== TG O-22:1_16:0_16:0 ==

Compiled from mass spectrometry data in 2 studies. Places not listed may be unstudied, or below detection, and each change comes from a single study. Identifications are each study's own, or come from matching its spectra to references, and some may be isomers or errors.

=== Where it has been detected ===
- brown adipose tissue (Mus musculus) [1 study]
- kidney (Mus musculus) [1 study]
- small intestine (Mus musculus) [1 study]

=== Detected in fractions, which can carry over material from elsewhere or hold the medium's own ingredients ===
- skeletal muscle, mitochondria (Mus musculus) [1 study]